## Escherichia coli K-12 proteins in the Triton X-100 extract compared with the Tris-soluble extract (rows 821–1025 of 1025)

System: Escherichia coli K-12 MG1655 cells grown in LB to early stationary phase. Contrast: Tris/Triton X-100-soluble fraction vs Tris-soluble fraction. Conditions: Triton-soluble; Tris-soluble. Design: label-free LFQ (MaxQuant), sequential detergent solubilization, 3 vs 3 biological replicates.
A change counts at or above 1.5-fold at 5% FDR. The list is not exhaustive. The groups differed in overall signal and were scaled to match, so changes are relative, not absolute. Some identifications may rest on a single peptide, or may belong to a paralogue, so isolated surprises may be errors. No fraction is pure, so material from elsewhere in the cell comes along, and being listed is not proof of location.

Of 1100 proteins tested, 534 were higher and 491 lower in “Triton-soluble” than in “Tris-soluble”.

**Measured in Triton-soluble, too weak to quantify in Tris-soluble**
Penicillin-binding protein 1B (mrcB): 3/3 replicates; Cytochrome c-type biogenesis protein CcmH (ccmH): 3/3 replicates; Nitrate/nitrite sensor protein NarX (narX): 3/3 replicates; Cell division protein FtsQ (ftsQ): 3/3 replicates; Protein DedA (dedA): 3/3 replicates; UPF0257 lipoprotein YnfC (ynfC): 3/3 replicates; Murein hydrolase activator EnvC (envC): 3/3 replicates; Cell division protein FtsA (ftsA): 3/3 replicates; Galactose/methyl galactoside import ATP-binding protein MglA (mglA): 3/3 replicates; Putative transport protein YbjL (ybjL): 3/3 replicates; Intermembrane phospholipid transporter YhdP (yhdP): 3/3 replicates; Spermidine/putrescine transport system permease protein PotC (potC): 3/3 replicates; Probable multidrug ABC transporter ATP-binding protein YbhF (ybhF): 3/3 replicates; Tol-Pal system protein TolA (tolA): 3/3 replicates; Multidrug resistance protein MdtA (mdtA): 3/3 replicates; Probable ABC transporter periplasmic-binding protein SapA (sapA): 3/3 replicates; Phosphate-specific transport system accessory protein PhoU (phoU): 3/3 replicates; Probable multidrug ABC transporter permease YbhR (ybhR): 3/3 replicates; Dipeptide transport system permease protein DppB (dppB): 3/3 replicates; Inner membrane protein YjiG (yjiG): 3/3 replicates; Putative lipopolysaccharide heptosyltransferase 4 (waaU): 3/3 replicates; Cytochrome bd-II ubiquinol oxidase subunit 1 (appC): 3/3 replicates; Ion-translocating oxidoreductase complex subunit G (rsxG): 3/3 replicates; Putative Lon protease homolog (ycbZ): 3/3 replicates; Formate channel FocA (focA): 3/3 replicates; Inner membrane protein YebE (yebE): 3/3 replicates; Envelope biogenesis factor ElyC (elyC): 3/3 replicates.
Tetraacyldisaccharide 4'-kinase (lpxK): 3/3 replicates; Putative sulfur carrier protein YedF (yedF): 3/3 replicates; Putative membrane protein IgaA homolog (yrfF): 3/3 replicates; H(+)/Cl(-) exchange transporter ClcA (clcA): 3/3 replicates; Putative NAD(P)-binding protein YraR (yraR): 3/3 replicates; Hexuronate transporter (exuT): 3/3 replicates; Peptidoglycan D,D-transpeptidase FtsI (ftsI): 3/3 replicates; C4-dicarboxylic acid transporter DauA (dauA): 3/3 replicates; Uncharacterized protein YhfK (yhfK): 3/3 replicates; Lipopolysaccharide heptosyltransferase 2 (waaF): 3/3 replicates; Uncharacterized protein YfiL (yfiL): 3/3 replicates; L-cystine transport system ATP-binding protein TcyN (tcyN): 3/3 replicates; 1,4-alpha-glucan branching enzyme GlgB (glgB): 3/3 replicates; RNase E specificity factor CsrD (csrD): 3/3 replicates; Lipopolysaccharide glucosyltransferase WaaO (waaO): 3/3 replicates; Rhomboid protease GlpG (glpG): 3/3 replicates; Putative basic amino acid antiporter YfcC (yfcC): 3/3 replicates; Putative inorganic phosphate export protein YjbB (yjbB): 3/3 replicates; Ribose import permease protein RbsC (rbsC): 3/3 replicates; Uncharacterized protein YiiQ (yiiQ): 3/3 replicates; Respiratory nitrate reductase 2 beta chain (narY): 3/3 replicates; Cyclic di-GMP-binding protein (bcsB): 3/3 replicates; Fe(2+) transporter FeoB (feoB): 3/3 replicates; TVP38/TMEM64 family inner membrane protein YdjZ (ydjZ): 3/3 replicates; Putative lipoprotein YfiB (yfiB): 3/3 replicates; Signal transduction histidine-protein kinase BarA (barA): 3/3 replicates; Protein SanA (sanA): 3/3 replicates.
Probable diguanylate cyclase DgcQ (dgcQ): 3/3 replicates; Putative NAD(P)-binding protein YbjT (ybjT): 3/3 replicates; Probable peptidoglycan glycosyltransferase FtsW (ftsW): 3/3 replicates; Membrane-bound lysozyme inhibitor of C-type lysozyme (mliC): 3/3 replicates; Cell division protein FtsB (ftsB): 3/3 replicates; Putative permease PerM (perM): 3/3 replicates; UPF0053 inner membrane protein YoaE (yoaE): 3/3 replicates; Sensor histidine kinase EnvZ (envZ): 3/3 replicates; Catecholate siderophore receptor Fiu (fiu): 3/3 replicates; Probable cyclic di-GMP phosphodiesterase PdeK (pdeK): 3/3 replicates; Peptidoglycan D,D-transpeptidase MrdA (mrdA): 3/3 replicates; Multidrug resistance-like ATP-binding protein MdlA (mdlA): 3/3 replicates; Intermembrane phospholipid transport system permease protein MlaE (mlaE): 3/3 replicates; K(+)/H(+) antiporter NhaP2 (cvrA): 3/3 replicates; Macrolide export ATP-binding/permease protein MacB (macB): 3/3 replicates; O-antigen ligase (waaL): 3/3 replicates; Membrane-bound lytic murein transglycosylase A (mltA): 3/3 replicates; Inner membrane ABC transporter permease protein YejB (yejB): 3/3 replicates; Protein NrfC (nrfC): 3/3 replicates; Probable cyclic di-GMP phosphodiesterase PdeB (pdeB): 3/3 replicates; Heat shock protein HslJ (hslJ): 3/3 replicates; Outer membrane lipoprotein YnbE (ynbE): 3/3 replicates; NADH-quinone oxidoreductase subunit L (nuoL): 3/3 replicates; Ion-translocating oxidoreductase complex subunit C (rsxC): 3/3 replicates; D-alanyl-D-alanine carboxypeptidase DacB (dacB): 3/3 replicates; Moderate conductance mechanosensitive channel YbiO (ybiO): 3/3 replicates; Low-affinity putrescine importer PlaP (plaP): 3/3 replicates.
Uncharacterized protein YfhG (yfhG): 3/3 replicates; Lipopolysaccharide heptosyltransferase 3 (waaQ): 3/3 replicates; Iron(3+)-hydroxamate import ATP-binding protein FhuC (fhuC): 3/3 replicates; Uncharacterized ABC transporter permease YbbP (ybbP): 3/3 replicates; Uncharacterized protein YniB (yniB): 3/3 replicates; Antigen 43 (flu): 3/3 replicates; Universal stress protein B (uspB): 3/3 replicates; PTS system maltose-specific EIICB component (malX): 3/3 replicates; Glycogen synthase (glgA): 3/3 replicates; Uncharacterized protein YnjA (ynjA): 3/3 replicates; ABC transporter ATP-binding/permease protein YojI (yojI): 3/3 replicates; Inner membrane protein YejM (yejM): 3/3 replicates; PTS system N-acetylmuramic acid-specific EIIBC component (murP): 3/3 replicates; Macrolide export protein MacA (macA): 3/3 replicates; Peptide antibiotic transporter SbmA (sbmA): 3/3 replicates; D-serine transporter DsdX (dsdX): 3/3 replicates; Ferredoxin-type protein NapH (napH): 3/3 replicates; Flagellar L-ring protein (flgH): 3/3 replicates; Ubiquinone biosynthesis O-methyltransferase (ubiG): 3/3 replicates; Probable multidrug ABC transporter permease YbhS (ybhS): 3/3 replicates; Uncharacterized protein YjjU (yjjU): 3/3 replicates; Ion-translocating oxidoreductase complex subunit B (rsxB): 3/3 replicates; DNA translocase FtsK (ftsK): 3/3 replicates; Signal transduction histidine-protein kinase BaeS (baeS): 3/3 replicates; Thiamine import ATP-binding protein ThiQ (thiQ): 3/3 replicates; Putrescine export system permease protein SapB (sapB): 3/3 replicates; Inner membrane ABC transporter permease protein YejE (yejE): 3/3 replicates.
Dual-specificity RNA methyltransferase RlmN (rlmN): 3/3 replicates; Oxygen-dependent choline dehydrogenase (betA): 3/3 replicates; Ferrichrome outer membrane transporter/phage receptor (fhuA): 3/3 replicates; Histidine biosynthesis bifunctional protein HisB (hisB): 3/3 replicates; Lipid-A-disaccharide synthase (lpxB): 3/3 replicates; Phosphoenolpyruvate synthase regulatory protein (ppsR): 3/3 replicates; Serine/threonine transporter SstT (sstT): 3/3 replicates; Malate:quinone oxidoreductase (mqo): 3/3 replicates; 3-deoxy-D-manno-octulosonic acid transferase (waaA): 3/3 replicates; Galactose-proton symporter (galP): 3/3 replicates; DNA repair protein RadA (radA): 3/3 replicates; Nitrate/nitrite transporter NarU (narU): 3/3 replicates; sn-glycerol-3-phosphate import ATP-binding protein UgpC (ugpC): 3/3 replicates; DNA polymerase III subunit tau (dnaX): 3/3 replicates; Probable cyclic di-GMP phosphodiesterase PdeA (pdeA): 3/3 replicates; Sensor histidine kinase HprS (hprS): 3/3 replicates; Biosynthetic peptidoglycan transglycosylase (mtgA): 3/3 replicates.

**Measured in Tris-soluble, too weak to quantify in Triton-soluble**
Quinone reductase (chrR): 3/3 replicates; Glutathione synthetase (gshB): 3/3 replicates; Soluble lytic murein transglycosylase (slt): 3/3 replicates; Probable ATP-binding protein YheS (yheS): 3/3 replicates; Protein YrdA (yrdA): 3/3 replicates; tRNA-cytidine(32) 2-sulfurtransferase (ttcA): 3/3 replicates; Protein GnsA (gnsA): 3/3 replicates; ATP-binding protein Uup (uup): 3/3 replicates; Carboxy-S-adenosyl-L-methionine synthase (cmoA): 3/3 replicates; NADPH-dependent 7-cyano-7-deazaguanine reductase (queF): 3/3 replicates; Nickel-binding periplasmic protein (nikA): 3/3 replicates; Zinc chaperone YjiA (yjiA): 3/3 replicates; sn-glycerol-3-phosphate-binding periplasmic protein UgpB (ugpB): 3/3 replicates; Galactofuranose-binding protein YtfQ (ytfQ): 3/3 replicates; D-3-phosphoglycerate dehydrogenase (serA): 3/3 replicates; Multifunctional Ser/Thr-tRNA deacylase ProXp-y (proXp-y): 3/3 replicates; DNA topoisomerase 4 subunit A (parC): 3/3 replicates; UDP-N-acetylmuramoyl-L-alanyl-D-glutamate--2,6-diaminopimelate ligase (murE): 3/3 replicates; Uncharacterized HTH-type transcriptional regulator YieP (yieP): 3/3 replicates; tRNA hydroxylation protein P (trhP): 3/3 replicates; UDP-N-acetylenolpyruvoylglucosamine reductase (murB): 3/3 replicates; UPF0381 protein YiiS (yiiS): 3/3 replicates; Arabinose 5-phosphate isomerase KdsD (kdsD): 3/3 replicates.
UDP-N-acetyl-D-mannosamine dehydrogenase (wecC): 3/3 replicates; NMN amidohydrolase-like protein YfaY (yfaY): 3/3 replicates; Small ribosomal subunit biogenesis GTPase RsgA (rsgA): 3/3 replicates; Dihydropteroate synthase (folP): 3/3 replicates; Poly(A) polymerase I (pcnB): 3/3 replicates; tRNA/tmRNA (uracil-C(5))-methyltransferase (trmA): 3/3 replicates; Peptidyl-tRNA hydrolase (pth): 3/3 replicates; Bifunctional chorismate mutase/prephenate dehydratase (pheA): 3/3 replicates; Inorganic triphosphatase (ygiF): 3/3 replicates; dTDP-4-amino-4,6-dideoxygalactose transaminase (wecE): 3/3 replicates; Septum site-determining protein MinC (minC): 3/3 replicates; Transcriptional regulator YqjI (yqjI): 3/3 replicates; Nitrate/nitrite response regulator protein NarP (narP): 3/3 replicates; N-acetylmuramic acid 6-phosphate etherase (murQ): 3/3 replicates; Cytoplasmic alpha-amylase (amyA): 3/3 replicates; tRNA modification GTPase MnmE (mnmE): 3/3 replicates; Uncharacterized GST-like protein YibF (yibF): 3/3 replicates; Branched-chain-amino-acid aminotransferase (ilvE): 3/3 replicates; Thymidine kinase (tdk): 3/3 replicates; D-mannonate oxidoreductase (uxuB): 3/3 replicates; HTH-type transcriptional regulator CysB (cysB): 3/3 replicates; Glutaminase 1 (glsA1): 3/3 replicates; GTP cyclohydrolase 1 (folE): 3/3 replicates.
4-hydroxy-3-methylbut-2-enyl diphosphate reductase (ispH): 3/3 replicates; 2-oxoadipate dioxygenase/decarboxylase (ydcJ): 3/3 replicates; GTPase HflX (hflX): 3/3 replicates; D-xylose-binding periplasmic protein (xylF): 3/3 replicates; L-asparaginase 1 (ansA): 3/3 replicates; Exu regulon transcriptional regulator (exuR): 3/3 replicates; Ribosomal RNA large subunit methyltransferase I (rlmI): 3/3 replicates; LexA repressor (lexA): 3/3 replicates; 7-cyano-7-deazaguanine synthase (queC): 3/3 replicates; tRNA uridine 5-carboxymethylaminomethyl modification enzyme MnmG (mnmG): 3/3 replicates; DNA mismatch repair protein MutS (mutS): 3/3 replicates; DNA helicase II (uvrD): 3/3 replicates; Riboflavin biosynthesis protein RibD (ribD): 3/3 replicates; Ribonuclease I (rna): 3/3 replicates; Thioesterase 1/protease 1/lysophospholipase L1 (tesA): 3/3 replicates; Iron-sulfur cluster assembly protein SufD (sufD): 3/3 replicates; Glutamate synthase [NADPH] small chain (gltD): 3/3 replicates; UvrABC system protein B (uvrB): 3/3 replicates; Trans-aconitate 2-methyltransferase (tam): 3/3 replicates; Purine nucleoside phosphorylase YfiH (yfiH): 3/3 replicates; Gamma-glutamylcyclotransferase family protein YtfP (ytfP): 3/3 replicates; Protein YeeZ (yeeZ): 3/3 replicates; HTH-type transcriptional regulator ArgP (argP): 3/3 replicates.
Periplasmic protein CpxP (cpxP): 3/3 replicates; 1-deoxy-D-xylulose 5-phosphate reductoisomerase (dxr): 3/3 replicates; Transcriptional regulatory protein RstA (rstA): 3/3 replicates; Putative glutamate--cysteine ligase 2 (ybdK): 3/3 replicates; Type I restriction enzyme EcoKI specificity subunit (hsdS): 3/3 replicates; Phospho-2-dehydro-3-deoxyheptonate aldolase, Trp-sensitive (aroH): 3/3 replicates; Thiol:disulfide interchange protein DsbG (dsbG): 3/3 replicates; D-aminoacyl-tRNA deacylase (dtd): 3/3 replicates; Putative glutamine amidotransferase YafJ (yafJ): 3/3 replicates; Uncharacterized protein YbjN (ybjN): 3/3 replicates; Isochorismate synthase MenF (menF): 3/3 replicates.